Nuclear versus cytosolic fractions of embryonic mouse neural stem cells (1 to 251 of 5535)

Neural stem cells from embryonic day 12 mouse were separated into nuclear and cytosolic fractions and both were measured by label-free data-independent mass spectrometry. The study used this comparison to find proteins, including cytoskeletal and microtubule-associated ones, with a substantial nuclear pool; it proposes that MAP1B enters the nucleus and works with the BAF chromatin-remodelling complex.

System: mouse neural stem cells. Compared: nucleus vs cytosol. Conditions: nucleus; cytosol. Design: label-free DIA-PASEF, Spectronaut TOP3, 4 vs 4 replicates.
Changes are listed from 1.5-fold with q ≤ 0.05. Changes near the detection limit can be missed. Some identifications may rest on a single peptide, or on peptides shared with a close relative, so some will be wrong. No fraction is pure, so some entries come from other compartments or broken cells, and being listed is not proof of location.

Of 8300 proteins compared, 2651 were higher and 2884 lower in “nucleus” than in “cytosol”.

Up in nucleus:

| Gene | Protein | Factor |
| --- | --- | --- |
| Macroh2a1 | Core histone macro-H2A.1 | 120x |
| Tmpo | Lamina-associated polypeptide 2, isoforms beta/delta/epsilon/gamma | 79x |
| Rcc1 | Regulator of chromosome condensation | 65x |
| Sall1 | Sal-like protein 1 | 60x |
| Macroh2a2 | Core histone macro-H2A.2 | 57x |
| Baz1b | Tyrosine-protein kinase BAZ1B | 56x |
| Top2b | DNA topoisomerase 2-beta | 54x |
| Nup35 | Nucleoporin NUP35 | 53x |
| Smarca4 | SWI/SNF-related matrix-associated actin-dependent regulator of chromatin subfamily A member 4 | 51x |
| Gatad2b | Transcriptional repressor p66-beta | 50x |
| Smarcb1 | SWI/SNF-related matrix-associated actin-dependent regulator of chromatin subfamily B member 1 | 49x |
| H2ax | Histone H2AX | 47x |
| Dach1 | Dachshund homolog 1 | 44x |
| Sh3bp5 | SH3 domain-binding protein 5 | 42x |
| Arid1a | AT-rich interactive domain-containing protein 1A | 42x |
| Smarcc1 | SWI/SNF complex subunit SMARCC1 | 42x |
| Smarcc2 | SWI/SNF complex subunit SMARCC2 | 42x |
| Smarcd3 | SWI/SNF-related matrix-associated actin-dependent regulator of chromatin subfamily D member 3 | 42x |
| Chd7 | Chromodomain-helicase-DNA-binding protein 7 | 41x |
| Znf524 | Zinc finger protein 524 | 41x |
| Lbr | Delta(14)-sterol reductase LBR | 40x |
| Wiz | Protein Wiz | 39x |
| H2ac21 | Histone H2A type 2-B | 39x |
| Rif1 | Telomere-associated protein RIF1 | 38x |
| Smarcd1 | SWI/SNF-related matrix-associated actin-dependent regulator of chromatin subfamily D member 1 | 35x |
| Ahctf1 | Protein ELYS | 35x |
| Gatad2a | Transcriptional repressor p66 alpha | 34x |
| Nup210 | Nuclear pore membrane glycoprotein 210 | 34x |
| Mta1 | Metastasis-associated protein MTA1 | 33x |
| Pbrm1 | Protein polybromo-1 | 33x |
| Bcl11b | B-cell lymphoma/leukemia 11B | 33x |
| Rprd2 | Regulation of nuclear pre-mRNA domain-containing protein 2 | 32x |
| Ctdspl2 | CTD small phosphatase-like protein 2 | 32x |
| Hmgn3 | High mobility group nucleosome-binding domain-containing protein 3 | 32x |
| Rnaseh1 | Ribonuclease H1 | 32x |
| Znf462 | Zinc finger protein 462 | 31x |
| Ehmt1 | Histone-lysine N-methyltransferase EHMT1 | 30x |
| Tp53bp1 | TP53-binding protein 1 | 29x |
| Pogz | Pogo transposable element with ZNF domain | 28x |
| Terf1 | Telomeric repeat-binding factor 1 | 28x |
| Uhrf1 | E3 ubiquitin-protein ligase UHRF1 | 28x |
| Cd9 | CD9 antigen | 27x |
| Top2a | DNA topoisomerase 2-alpha | 26x |
| Dnttip2 | Deoxynucleotidyltransferase terminal-interacting protein 2 | 26x |
| Kdm2a | Lysine-specific demethylase 2A | 26x |
| Slc25a18 | Mitochondrial glutamate carrier 2 | 26x |
| Nup98 | Nuclear pore complex protein Nup98-Nup96 | 26x |
| Mdc1 | Mediator of DNA damage checkpoint protein 1 | 26x |
| Lmnb1 | Lamin-B1 | 25x |
| Hmgn2 | Non-histone chromosomal protein HMG-17 | 25x |
| Ctcf | Transcriptional repressor CTCF | 24x |
| Nr2e1 | Nuclear receptor subfamily 2 group E member 1 | 24x |
| Baz1a | Bromodomain adjacent to zinc finger domain protein 1A | 24x |
| Ehmt2 | Histone-lysine N-methyltransferase EHMT2 | 24x |
| Znf512 | Zinc finger protein 512 | 24x |
| Ncoa5 | Nuclear receptor coactivator 5 | 24x |
| Pom121 | Nuclear envelope pore membrane protein POM 121 | 23x |
| Smarce1 | SWI/SNF-related matrix-associated actin-dependent regulator of chromatin subfamily E member 1 | 23x |
| Adnp | Activity-dependent neuroprotector homeobox protein | 23x |
| Hmbox1 | Homeobox-containing protein 1 | 23x |
| Bsn | Protein bassoon | 22x |
| Smarca5 | SWI/SNF-related matrix-associated actin-dependent regulator of chromatin subfamily A member 5 | 22x |
| Foxp1 | Forkhead box protein P1 | 22x |

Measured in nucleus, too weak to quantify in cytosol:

| Symbol | Protein | Replicates detected |
| --- | --- | --- |
| Ccdc71 | Coiled-coil domain-containing protein 71 | 4/4 |
| H2bc21 | Histone H2B type 2-E | 4/4 |
| Hes5 | Transcription factor HES-5 | 4/4 |
| Tmem209 | Transmembrane protein 209 | 4/4 |
| Pou3f2 | POU domain, class 3, transcription factor 2 | 4/4 |
| Banp | Protein BANP | 4/4 |
| Hist1h2af | Histone H2A type 1-F | 4/4 |
| Arl6ip6 | ADP-ribosylation factor-like protein 6-interacting protein 6 | 4/4 |
| Suv39h1 | Histone-lysine N-methyltransferase SUV39H1 | 4/4 |
| Synpo2l | Synaptopodin 2-like protein | 4/4 |
| Rest | RE1-silencing transcription factor | 4/4 |
| Tmem138 | Transmembrane protein 138 | 4/4 |
| Cenpl | Centromere protein L | 4/4 |
| Cdyl2 | Chromodomain Y-like protein 2 | 4/4 |
| Nfic | Nuclear factor 1 C-type | 4/4 |
| Spin4 | Spindlin-4 | 4/4 |
| Zic2 | Zinc finger protein ZIC 2 | 4/4 |
| Irf2 | Interferon regulatory factor 2 | 4/4 |
| Mbd2 | Methyl-CpG-binding domain protein 2 | 4/4 |
| Bicral | BRD4-interacting chromatin-remodeling complex-associated protein-like | 4/4 |
| Ccne2 | G1/S-specific cyclin-E2 | 4/4 |
| Ttll13 | Tubulin polyglutamylase TTLL13 | 4/4 |
| Cenpn | Centromere protein N | 4/4 |
| Dnajc25 | DnaJ homolog subfamily C member 25 | 4/4 |
| Tmem201 | Transmembrane protein 201 | 4/4 |
| Znf653 | Zinc finger protein 653 | 4/4 |
| Rfx2 | DNA-binding protein RFX2 | 4/4 |
| Pigw | Glucosaminyl-phosphatidylinositol-acyltransferase PIGW | 4/4 |
| Osbpl5 | Oxysterol-binding protein-related protein 5 | 4/4 |
| E4f1 | Transcription factor E4F1 | 4/4 |
| Tcf7l2 | Transcription factor 7-like 2 | 4/4 |
| Lrif1 | Ligand-dependent nuclear receptor-interacting factor 1 | 4/4 |
| Plvap | Plasmalemma vesicle-associated protein | 4/4 |
| Ikzf5 | Zinc finger protein Pegasus | 4/4 |
| Itgb3bp | Centromere protein R | 4/4 |
| Elf1 | ETS-related transcription factor Elf-1 | 4/4 |
| Ormdl2 | ORM1-like protein 2 | 4/4 |
| Ino80d | INO80 complex subunit D | 4/4 |
| Taf4b | Transcription initiation factor TFIID subunit 4B | 4/4 |
| Foxc1 | Forkhead box protein C1 | 4/4 |
| Spin2c | Spindlin-2C | 4/4 |
| Ebpl | Emopamil-binding protein-like | 4/4 |
| Tspan33 | Tetraspanin-33 | 4/4 |
| Sall4 | Sal-like protein 4 | 4/4 |
| Trim39 | E3 ubiquitin-protein ligase TRIM39 | 4/4 |
| Ski | Ski oncogene | 4/4 |
| Tmem35b | Transmembrane protein 35B | 4/4 |
| Sall3 | Sal-like protein 3 | 4/4 |
| Zswim9 | Uncharacterized protein ZSWIM9 | 4/4 |
| Zbtb22 | Zinc finger and BTB domain-containing protein 22 | 4/4 |
| St7 | Suppressor of tumorigenicity 7 protein | 4/4 |
| Blzf1 | Golgin-45 | 4/4 |
| Fli1 | Friend leukemia integration 1 transcription factor | 4/4 |
| Jrkl | Jerky protein homolog-like | 4/4 |
| Zswim3 | Zinc finger SWIM domain-containing protein 3 | 4/4 |
| Dnmt3b | DNA (cytosine-5)-methyltransferase 3B | 4/4 |
| Trim71 | E3 ubiquitin-protein ligase TRIM71 | 4/4 |
| Atp1a4 | Sodium/potassium-transporting ATPase subunit alpha-4 | 4/4 |
| Nhlh1 | Helix-loop-helix protein 1 | 4/4 |
| Sec11c | Signal peptidase complex catalytic subunit SEC11C | 4/4 |
| Rreb1 | Ras-responsive element-binding protein 1 | 4/4 |
| Cpvl | Probable serine carboxypeptidase CPVL | 4/4 |
| Clcn1 | Chloride channel protein 1 | 4/4 |

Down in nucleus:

| Gene | Description | Factor |
| --- | --- | --- |
| Cradd | Death domain-containing protein CRADD | 53x |
| Pcyt1b | Choline-phosphate cytidylyltransferase B | 50x |
| Adh5 | Alcohol dehydrogenase class-3 | 42x |
| Scrn2 | Secernin-2 | 42x |
| Dck | Deoxycytidine kinase | 42x |
| Pggt1b | Geranylgeranyl transferase type-1 subunit beta | 41x |
| Scrn1 | Secernin-1 | 41x |
| Hint1 | Adenosine 5'-monophosphoramidase HINT1 | 37x |
| Pbp2 | Phosphatidylethanolamine-binding protein 2 | 35x |
| Pebp1 | Phosphatidylethanolamine-binding protein 1 | 35x |
| Adk | Adenosine kinase | 35x |
| Park7 | Parkinson disease protein 7 homolog | 33x |
| Noxa1 | NADPH oxidase activator 1 | 33x |
| Pgpep1 | Pyroglutamyl-peptidase 1 | 32x |
| Uba2 | SUMO-activating enzyme subunit 2 | 32x |
| Pfn2 | Profilin-2 | 32x |
| Fabp5 | Fatty acid-binding protein 5 | 31x |
| Dbi | Acyl-CoA-binding protein | 31x |
| Impa1 | Inositol monophosphatase 1 | 31x |
| Pafah1b3 | Platelet-activating factor acetylhydrolase IB subunit alpha1 | 30x |
| Stmn1 | Stathmin | 29x |
| Aco1 | Cytoplasmic aconitate hydratase | 28x |
| Mvd | Diphosphomevalonate decarboxylase | 27x |
| Acat2 | Acetyl-CoA acetyltransferase, cytosolic | 27x |
| Tbcb | Tubulin-folding cofactor B | 27x |
| Gsto1 | Glutathione S-transferase omega-1 | 27x |
| Sae1 | SUMO-activating enzyme subunit 1 | 27x |
| Spr | Sepiapterin reductase | 26x |
| Psat1 | Phosphoserine aminotransferase | 26x |
| Taldo1 | Transaldolase | 25x |
| Ddah1 | N(G),N(G)-dimethylarginine dimethylaminohydrolase 1 | 25x |
| Akr1b1 | Aldo-keto reductase family 1 member B1 | 24x |
| Tbca | Tubulin-specific chaperone A | 24x |
| Shmt1 | Serine hydroxymethyltransferase, cytosolic | 24x |
| Nae1 | NEDD8-activating enzyme E1 regulatory subunit | 24x |
| Hdac8 | Histone deacetylase 8 | 24x |
| Pgm1 | Phosphoglucomutase-1 | 24x |
| Tkfc | Triokinase/FMN cyclase | 24x |
| Sh3bgrl | Adapter Sh3bgrl | 24x |
| Fabp7 | Fatty acid-binding protein, brain | 24x |
| Dcps | m7GpppX diphosphatase | 23x |
| Pea15 | Astrocytic phosphoprotein PEA-15 | 23x |
| Nasp | Nuclear autoantigenic sperm protein | 23x |
| Hmgcs1 | Hydroxymethylglutaryl-CoA synthase, cytoplasmic | 23x |
| Ciapin1 | Anamorsin | 23x |
| Nmral1 | NmrA-like family domain-containing protein 1 | 23x |
| Mat2a | S-adenosylmethionine synthase isoform type-2 | 23x |
| Pbk | Lymphokine-activated killer T-cell-originated protein kinase | 23x |
| Jpt1 | Jupiter microtubule associated homolog 1 | 23x |
| Mat2b | Methionine adenosyltransferase 2 subunit beta | 22x |
| Ube2l3 | Ubiquitin-conjugating enzyme E2 L3 | 22x |
| Umps | Uridine 5'-monophosphate synthase | 22x |
| Gstm5 | Glutathione S-transferase Mu 5 | 22x |
| Pfas | Phosphoribosylformylglycinamidine synthase | 22x |
| Adi1 | Acireductone dioxygenase | 22x |
| Uba6 | Ubiquitin-like modifier-activating enzyme 6 | 22x |
| Galk1 | Galactokinase | 22x |
| Gdi1 | Rab GDP dissociation inhibitor alpha | 22x |
| Smap | Small acidic protein | 21x |
| Mapk11 | Mitogen-activated protein kinase 11 | 21x |
| Bcat1 | Branched-chain-amino-acid aminotransferase, cytosolic | 21x |
| Mif | Macrophage migration inhibitory factor | 21x |

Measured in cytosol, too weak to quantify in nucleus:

| Gene name | Protein | Replicates detected |
| --- | --- | --- |
| Pde4d | 3',5'-cyclic-AMP phosphodiesterase 4D | 4/4 |
| Lzts3 | Leucine zipper putative tumor suppressor 3 | 4/4 |
| Mat1a | S-adenosylmethionine synthase isoform type-1 | 4/4 |
| Trmt10a | tRNA methyltransferase 10 homolog A | 4/4 |
| Mapda | N6-Methyl-AMP deaminase | 4/4 |
| Wdr54 | WD repeat-containing protein 54 | 4/4 |
| Cstb | Cystatin-B | 4/4 |
| Chmp1b2 | Charged multivesicular body protein 1B2 | 4/4 |
| Dnajb2 | DnaJ homolog subfamily B member 2 | 4/4 |
| Mettl5 | rRNA N(6)-adenosine-methyltransferase METTL5 | 4/4 |
| Pcbd1 | Pterin-4-alpha-carbinolamine dehydratase | 4/4 |
| Pus3 | tRNA pseudouridine(38/39) synthase | 4/4 |
| Rabepk | Rab9 effector protein with kelch motifs | 4/4 |
| Dnal1 | Dynein axonemal light chain 1 | 4/4 |
| Gapdhs | Glyceraldehyde-3-phosphate dehydrogenase, testis-specific | 4/4 |
| Mindy3 | Ubiquitin carboxyl-terminal hydrolase MINDY-3 | 4/4 |
| Rnf14 | E3 ubiquitin-protein ligase RNF14 | 4/4 |
| Gdpgp1 | GDP-D-glucose phosphorylase 1 | 4/4 |
| Npas2 | Neuronal PAS domain-containing protein 2 | 4/4 |
| Trim9 | E3 ubiquitin-protein ligase TRIM9 | 4/4 |
| Bcl9l | B-cell CLL/lymphoma 9-like protein | 4/4 |
| Pter | N-acetyltaurine hydrolase | 4/4 |
| Selenbp1 | Methanethiol oxidase | 4/4 |
| Lto1 | Protein LTO1 homolog | 4/4 |
| Relb | Transcription factor RelB | 4/4 |
| Tsen54 | tRNA-splicing endonuclease subunit Sen54 | 4/4 |
| Rxfp1 | Relaxin receptor 1 | 4/4 |
| Phkg2 | Phosphorylase b kinase gamma catalytic chain, liver/testis isoform | 4/4 |
| Rcan1 | Calcipressin-1 | 4/4 |
| Crppa | D-ribitol-5-phosphate cytidylyltransferase | 4/4 |
| Lrrc63 | Leucine-rich repeat-containing protein 63 | 4/4 |
| Cav2 | Caveolin-2 | 4/4 |
| Eif5a2 | Eukaryotic translation initiation factor 5A-2 | 4/4 |
| Lancl3 | LanC-like protein 3 | 4/4 |
| Ndor1 | NADPH-dependent diflavin oxidoreductase 1 | 4/4 |
| Ube2q2 | Ubiquitin-conjugating enzyme E2 Q2 | 4/4 |
| Castor2 | Cytosolic arginine sensor for mTORC1 subunit 2 | 4/4 |
| Trmt44 | Probable tRNA (uracil-O(2)-)-methyltransferase | 4/4 |
| Dusp28 | Dual specificity phosphatase 28 | 4/4 |
| Stard10 | START domain-containing protein 10 | 4/4 |
| Fbxo33 | F-box only protein 33 | 4/4 |
| Apba3 | Amyloid-beta A4 precursor protein-binding family A member 3 | 4/4 |
| Alk | ALK tyrosine kinase receptor | 4/4 |
| Dtwd1 | tRNA-uridine aminocarboxypropyltransferase 1 | 4/4 |
| Ube3d | E3 ubiquitin-protein ligase E3D | 4/4 |
| Tpk1 | Thiamine pyrophosphokinase 1 | 4/4 |
| Ppcdc | Phosphopantothenoylcysteine decarboxylase | 4/4 |
| Cks2 | Cyclin-dependent kinases regulatory subunit 2 | 4/4 |
| Dus4l | tRNA-dihydrouridine(20a/20b) synthase [NAD(P)+]-like | 4/4 |
| Nmnat3 | Nicotinamide/nicotinic acid mononucleotide adenylyltransferase 3 | 4/4 |
| Ddt | D-dopachrome decarboxylase | 4/4 |
| Atg4a | Cysteine protease ATG4A | 4/4 |
| Mmachc | Cyanocobalamin reductase / alkylcobalamin dealkylase | 4/4 |
| Chac2 | Putative glutathione-specific gamma-glutamylcyclotransferase 2 | 4/4 |
| Pgghg | Protein-glucosylgalactosylhydroxylysine glucosidase | 4/4 |
| Qprt | Nicotinate-nucleotide pyrophosphorylase [carboxylating] | 4/4 |
| Nrbp2 | Nuclear receptor-binding protein 2 | 4/4 |
| Dusp23 | Dual specificity protein phosphatase 23 | 4/4 |
| Rpp21 | Ribonuclease P protein subunit p21 | 4/4 |
| Fbxl17 | F-box/LRR-repeat protein 17 | 4/4 |
| Ogfod2 | 2-oxoglutarate and iron-dependent oxygenase domain-containing protein 2 | 4/4 |
| Ufsp1 | Ufm1-specific protease 1 | 4/4 |
| Scrn3 | Secernin-3 | 4/4 |

BAF complex subunits (Smarca4, Smarcb1, Smarcc1, Smarcc2, Smarcd1, Smarcd3, Arid1a), NuRD components (Gatad2a, Gatad2b, Mta1) and nuclear envelope proteins (Tmpo, Lbr, Nup35, Nup210) are strongly nuclear, and neural progenitor transcription factors Hes5, Pou3f2 and Rest were detected only in the nuclear fraction. Endoplasmic reticulum proteins also tend to be higher in the nuclear fraction, which is expected because the outer nuclear membrane is continuous with the ER and co-sediments with nuclei.